# Proteome of single mouse MC38 colon adenocarcinoma cells processed on a microfluidic chip (rows 1–324 of 1621)

Individual MC38 cells, a mouse colon adenocarcinoma line widely used in tumour immunology, were lysed, digested and labelled with isobaric TMT tags on a microfluidic chip, then analysed together by mass spectrometry. Cells came from cultures that were untreated or exposed to galectin-8 (a sugar-binding lectin that engages cell-surface glycoproteins), TGF-beta (a cytokine that drives epithelial-to-mesenchymal programmes), or both, and all conditions are pooled here.

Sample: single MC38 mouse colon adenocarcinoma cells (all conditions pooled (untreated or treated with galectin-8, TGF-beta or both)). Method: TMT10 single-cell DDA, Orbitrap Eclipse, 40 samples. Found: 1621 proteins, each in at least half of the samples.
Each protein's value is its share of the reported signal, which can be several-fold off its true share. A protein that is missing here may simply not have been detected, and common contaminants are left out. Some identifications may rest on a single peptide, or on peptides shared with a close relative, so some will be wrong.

| Gene | Amount (%) | Seen in |
| --- | --- | --- |
| Ncl | 1.7 | 40/40 |
| Hspa8 | 1.7 | 40/40 |
| Hsp90ab1 | 1.5 | 40/40 |
| Eef1a1 | 1.4 | 40/40 |
| Eno1 | 1.4 | 40/40 |
| Vim | 1.2 | 40/40 |
| Actb | 1.2 | 40/40 |
| Hspd1 | 0.92 | 40/40 |
| Myh9 | 0.87 | 40/40 |
| Npm1 | 0.79 | 40/40 |
| Pkm | 0.77 | 40/40 |
| Hsp90b1 | 0.74 | 40/40 |
| Hspa5 | 0.7 | 40/40 |
| Pdia3 | 0.69 | 40/40 |
| Gapdh | 0.68 | 40/40 |
| Ppia | 0.66 | 40/40 |
| Rps27a | 0.57 | 40/40 |
| Tuba1c | 0.55 | 32/40 |
| Eef1b | 0.49 | 40/40 |
| Aldoa | 0.47 | 40/40 |
| P4hb | 0.46 | 40/40 |
| Cfl1 | 0.45 | 40/40 |
| Rps3a | 0.42 | 40/40 |
| Hsp90aa1 | 0.42 | 40/40 |
| Eef1g | 0.41 | 40/40 |
| Pgk1 | 0.41 | 40/40 |
| Canx | 0.4 | 40/40 |
| Msn | 0.4 | 40/40 |
| Hspa4 | 0.39 | 40/40 |
| Eef2 | 0.37 | 40/40 |
| Prdx1 | 0.37 | 40/40 |
| Set | 0.37 | 40/40 |
| Rpl6 | 0.37 | 40/40 |
| H1-5 | 0.37 | 40/40 |
| Serbp1 | 0.37 | 40/40 |
| Anxa2 | 0.36 | 40/40 |
| Hspa9 | 0.36 | 40/40 |
| H1-3 | 0.36 | 32/40 |
| Cct8 | 0.36 | 40/40 |
| Calr | 0.35 | 40/40 |
| Akr1b1 | 0.35 | 40/40 |
| H2bc7 | 0.35 | 40/40 |
| Hnrnpk | 0.34 | 40/40 |
| Calm2 | 0.34 | 40/40 |
| Ywhaz | 0.34 | 40/40 |
| Tkt | 0.34 | 40/40 |
| Flna | 0.34 | 40/40 |
| Lmna | 0.33 | 40/40 |
| Pabpc1 | 0.33 | 40/40 |
| Pa2g4 | 0.33 | 40/40 |
| Hspe1 | 0.32 | 40/40 |
| S100a6 | 0.32 | 40/40 |
| Rps6 | 0.31 | 40/40 |
| Hsph1 | 0.31 | 40/40 |
| Rps11 | 0.3 | 40/40 |
| Cct5 | 0.3 | 40/40 |
| Plec | 0.3 | 40/40 |
| Rplp2 | 0.3 | 40/40 |
| Nasp | 0.29 | 40/40 |
| ENSEMBL:ENSBTAP00000024146 | 0.29 | 40/40 |
| Hmgb1 | 0.29 | 40/40 |
| H1-2 | 0.29 | 40/40 |
| Eprs1 | 0.29 | 40/40 |
| Rps19 | 0.29 | 40/40 |
| Nme1 | 0.28 | 40/40 |
| Hnrnpa2b1 | 0.28 | 40/40 |
| Mdh2 | 0.28 | 40/40 |
| Eef1d | 0.28 | 40/40 |
| Vcp | 0.27 | 40/40 |
| Pfn1 | 0.27 | 40/40 |
| Vdac1 | 0.27 | 40/40 |
| Rpl12 | 0.27 | 40/40 |
| H2ax | 0.27 | 40/40 |
| Rps4x | 0.26 | 40/40 |
| Lgals1 | 0.26 | 40/40 |
| Fkbp4 | 0.26 | 40/40 |
| Hdlbp | 0.26 | 40/40 |
| Rpl7 | 0.26 | 40/40 |
| Rps3 | 0.26 | 40/40 |
| Hnrnpa3 | 0.26 | 40/40 |
| Rpl8 | 0.26 | 40/40 |
| Fasn | 0.25 | 40/40 |
| Eif5a | 0.25 | 40/40 |
| Rpl5 | 0.25 | 40/40 |
| Atp5f1a | 0.25 | 40/40 |
| Eif4g1 | 0.25 | 40/40 |
| Rpl23a | 0.25 | 40/40 |
| Hnrnpab | 0.25 | 40/40 |
| Cct6a | 0.24 | 40/40 |
| Top2a | 0.24 | 40/40 |
| Mdh1 | 0.24 | 40/40 |
| Ldha | 0.24 | 40/40 |
| Stip1 | 0.24 | 40/40 |
| Ywhae | 0.23 | 40/40 |
| Pdia4 | 0.23 | 40/40 |
| Rack1 | 0.23 | 40/40 |
| Cct2 | 0.23 | 40/40 |
| Prdx2 | 0.22 | 40/40 |
| Phgdh | 0.22 | 40/40 |
| Hnrnpu | 0.22 | 40/40 |
| Rpl7a | 0.22 | 40/40 |
| Eif2s2 | 0.22 | 40/40 |
| Rrbp1 | 0.21 | 40/40 |
| Cct7 | 0.21 | 40/40 |
| Rps25 | 0.21 | 40/40 |
| Rpl23 | 0.2 | 40/40 |
| Nudc | 0.2 | 40/40 |
| Rps16 | 0.2 | 40/40 |
| Anxa5 | 0.2 | 40/40 |
| Rps7 | 0.2 | 40/40 |
| Syncrip | 0.19 | 40/40 |
| Atic | 0.19 | 40/40 |
| Ddx21 | 0.19 | 40/40 |
| Tpm1 | 0.19 | 40/40 |
| Rps23 | 0.19 | 40/40 |
| Lmnb1 | 0.19 | 40/40 |
| Ppid | 0.18 | 40/40 |
| Mybbp1a | 0.18 | 40/40 |
| Tpi1 | 0.18 | 40/40 |
| Ddx5 | 0.18 | 40/40 |
| Rps8 | 0.18 | 40/40 |
| Actn4 | 0.18 | 40/40 |
| Tcp1 | 0.18 | 40/40 |
| Pdap1 | 0.18 | 40/40 |
| Mki67 | 0.18 | 40/40 |
| Gdi2 | 0.18 | 40/40 |
| Rpl13 | 0.18 | 40/40 |
| Uba1 | 0.18 | 40/40 |
| Rpl9 | 0.18 | 40/40 |
| Cct4 | 0.17 | 40/40 |
| Pgd | 0.17 | 40/40 |
| Ran | 0.17 | 40/40 |
| Rpl3 | 0.17 | 40/40 |
| Rpl17 | 0.17 | 40/40 |
| Hdgf | 0.17 | 40/40 |
| Vars1 | 0.17 | 40/40 |
| Rps10 | 0.17 | 40/40 |
| Flnb | 0.17 | 40/40 |
| Ywhaq | 0.17 | 40/40 |
| Ppa1 | 0.17 | 40/40 |
| Sfpq | 0.16 | 40/40 |
| Ywhah | 0.16 | 40/40 |
| Rpl27 | 0.16 | 40/40 |
| H1-1 | 0.16 | 40/40 |
| Septin9 | 0.16 | 40/40 |
| Ddx3x | 0.16 | 40/40 |
| Rps9 | 0.16 | 40/40 |
| Iqgap1 | 0.16 | 40/40 |
| Cltc | 0.15 | 40/40 |
| Csde1 | 0.15 | 40/40 |
| Ola1 | 0.15 | 40/40 |
| Cct3 | 0.15 | 40/40 |
| Caprin1 | 0.15 | 40/40 |
| Tubb5 | 0.15 | 40/40 |
| Pcna | 0.15 | 40/40 |
| Eif3a | 0.15 | 40/40 |
| Rpl4 | 0.15 | 40/40 |
| Rpl35a | 0.15 | 40/40 |
| Rps2 | 0.14 | 40/40 |
| St13 | 0.14 | 40/40 |
| Rbbp4 | 0.14 | 40/40 |
| Hnrnpf | 0.14 | 40/40 |
| Eif3j2 | 0.14 | 40/40 |
| Ubap2l | 0.14 | 40/40 |
| Khsrp | 0.14 | 40/40 |
| Vdac2 | 0.14 | 40/40 |
| Ruvbl1 | 0.14 | 40/40 |
| H4c1 | 0.14 | 40/40 |
| Rars1 | 0.14 | 40/40 |
| Aars1 | 0.14 | 40/40 |
| Rpl24 | 0.14 | 40/40 |
| Ptbp1 | 0.14 | 40/40 |
| Snd1 | 0.14 | 40/40 |
| Arhgdia | 0.13 | 40/40 |
| Fscn1 | 0.13 | 40/40 |
| Pdia6 | 0.13 | 40/40 |
| Hyou1 | 0.13 | 40/40 |
| Txn | 0.13 | 40/40 |
| Anxa1 | 0.13 | 40/40 |
| Psip1 | 0.13 | 40/40 |
| Upf1 | 0.13 | 40/40 |
| H2az1 | 0.13 | 40/40 |
| Anxa4 | 0.13 | 40/40 |
| Naca | 0.13 | 40/40 |
| Dpysl2 | 0.13 | 40/40 |
| Pebp1 | 0.12 | 40/40 |
| Rplp0 | 0.12 | 40/40 |
| Parp1 | 0.12 | 40/40 |
| Phb1 | 0.12 | 40/40 |
| Ybx3 | 0.12 | 40/40 |
| Eif2s3x | 0.12 | 40/40 |
| Tpm4 | 0.12 | 40/40 |
| Tfrc | 0.12 | 40/40 |
| Gpi | 0.12 | 40/40 |
| Rpl29 | 0.12 | 40/40 |
| Rpl38 | 0.12 | 40/40 |
| Hspa4l | 0.12 | 40/40 |
| Psmc3 | 0.12 | 40/40 |
| Slc25a5 | 0.12 | 40/40 |
| Supt16h | 0.12 | 40/40 |
| Eif3c | 0.12 | 40/40 |
| Ywhab | 0.12 | 40/40 |
| Gars1 | 0.12 | 40/40 |
| Rps15a | 0.12 | 40/40 |
| Acly | 0.12 | 40/40 |
| Impdh2 | 0.12 | 40/40 |
| Ranbp1 | 0.12 | 40/40 |
| Atp5f1b | 0.11 | 40/40 |
| Eif4a1 | 0.11 | 40/40 |
| Etf1 | 0.11 | 40/40 |
| Lars1 | 0.11 | 40/40 |
| Dnaja2 | 0.11 | 40/40 |
| Rps18 | 0.11 | 40/40 |
| Shmt2 | 0.11 | 40/40 |
| Hnrnph1 | 0.11 | 40/40 |
| Rpl28 | 0.11 | 40/40 |
| Btf3 | 0.11 | 40/40 |
| Tpt1 | 0.11 | 40/40 |
| Tmsb4x | 0.11 | 32/40 |
| Mcm3 | 0.11 | 40/40 |
| Tbca | 0.11 | 40/40 |
| Rps14 | 0.11 | 40/40 |
| Sf3b3 | 0.11 | 40/40 |
| Eif4h | 0.11 | 40/40 |
| Eif5b | 0.11 | 40/40 |
| Ywhag | 0.11 | 40/40 |
| Dync1h1 | 0.11 | 40/40 |
| Pcbp1 | 0.11 | 40/40 |
| H2ac11 | 0.11 | 40/40 |
| Elob | 0.11 | 40/40 |
| Cbx3 | 0.11 | 40/40 |
| Rpl36a | 0.11 | 40/40 |
| Got2 | 0.11 | 40/40 |
| Sars1 | 0.11 | 40/40 |
| Atxn2l | 0.1 | 32/40 |
| Hmga1 | 0.1 | 40/40 |
| Park7 | 0.1 | 40/40 |
| Ptges3 | 0.1 | 40/40 |
| Elavl1 | 0.1 | 40/40 |
| Rpl37 | 0.1 | 40/40 |
| Serpinh1 | 0.1 | 40/40 |
| Ppib | 0.1 | 40/40 |
| Mapre1 | 0.1 | 40/40 |
| H1-4 | 0.1 | 40/40 |
| Kars1 | 0.1 | 40/40 |
| Cse1l | 0.1 | 40/40 |
| Ssb | 0.1 | 40/40 |
| Psmd2 | 0.1 | 40/40 |
| Psmc2 | 0.1 | 40/40 |
| Rpl18a | 0.1 | 40/40 |
| S100a11 | 0.1 | 40/40 |
| Taldo1 | 0.1 | 40/40 |
| Nsfl1c | 0.1 | 40/40 |
| Mtpn | 0.1 | 40/40 |
| Eif3g | 0.1 | 40/40 |
| Sod1 | 0.099 | 40/40 |
| Kpna2 | 0.099 | 40/40 |
| Hnrnpc | 0.099 | 40/40 |
| Rpl26 | 0.099 | 40/40 |
| Esd | 0.098 | 40/40 |
| Yars1 | 0.098 | 40/40 |
| Mtap | 0.098 | 40/40 |
| Immt | 0.098 | 32/40 |
| Txnl1 | 0.098 | 40/40 |
| Actn1 | 0.098 | 40/40 |
| Cstb | 0.098 | 40/40 |
| Eif5 | 0.098 | 40/40 |
| H3-5 | 0.098 | 24/40 |
| Map4 | 0.098 | 40/40 |
| Cars1 | 0.097 | 40/40 |
| Fxr1 | 0.097 | 40/40 |
| Psmd1 | 0.097 | 40/40 |
| Rps13 | 0.097 | 40/40 |
| Tmpo | 0.096 | 40/40 |
| Rps24 | 0.096 | 40/40 |
| Aimp1 | 0.096 | 40/40 |
| Fdps | 0.096 | 40/40 |
| Iars1 | 0.096 | 40/40 |
| Fkbp1a | 0.095 | 40/40 |
| Mcm7 | 0.094 | 40/40 |
| Psma5 | 0.094 | 40/40 |
| Raly | 0.094 | 40/40 |
| Pdcd6ip | 0.094 | 40/40 |
| Rab1a | 0.094 | 40/40 |
| Trim28 | 0.093 | 40/40 |
| Eif2s1 | 0.093 | 40/40 |
| Mthfd1 | 0.093 | 40/40 |
| Srsf1 | 0.093 | 40/40 |
| Gstp1 | 0.093 | 40/40 |
| Rpl21 | 0.093 | 40/40 |
| Hnrnpm | 0.092 | 40/40 |
| Gart | 0.092 | 40/40 |
| Ube2v1 | 0.092 | 40/40 |
| Ddx1 | 0.092 | 40/40 |
| Prdx6 | 0.091 | 40/40 |
| Ptma | 0.091 | 40/40 |
| Matr3 | 0.091 | 40/40 |
| Srsf3 | 0.091 | 40/40 |
| Rad23b | 0.09 | 40/40 |
| Psmc1 | 0.09 | 40/40 |
| Hnrnpa0 | 0.09 | 40/40 |
| Eif4b | 0.09 | 40/40 |
| Slc3a2 | 0.09 | 40/40 |
| Hmgb2 | 0.089 | 40/40 |
| Kpnb1 | 0.089 | 40/40 |
| Gspt1 | 0.088 | 40/40 |
| Eif3b | 0.088 | 40/40 |
| Nolc1 | 0.088 | 40/40 |
| Prpf19 | 0.088 | 40/40 |
| Psmc6 | 0.088 | 40/40 |
| Tpr | 0.088 | 40/40 |
| Rpl11 | 0.087 | 40/40 |
| Dnaja1 | 0.087 | 40/40 |
| Psma7 | 0.086 | 40/40 |
| Rdx | 0.086 | 39/40 |
| Rpsa | 0.086 | 40/40 |
| Dnajc8 | 0.086 | 40/40 |
| Fus | 0.085 | 40/40 |
| Strap | 0.084 | 40/40 |
| Mcm5 | 0.083 | 40/40 |
| Nap1l1 | 0.083 | 40/40 |
| H3c1 | 0.083 | 40/40 |
| Srrm2 | 0.083 | 40/40 |
| Luc7l2 | 0.082 | 40/40 |

The most abundant proteins are the usual high-copy components of cultured cells: chaperones such as Hspa8, Hsp90ab1 and Hspd1, translation elongation factors, glycolytic enzymes like enolase, Gapdh and pyruvate kinase, and cytoskeletal proteins including actin and vimentin. About sixteen hundred proteins are listed at single-cell input, and the list is biased toward these abundant species.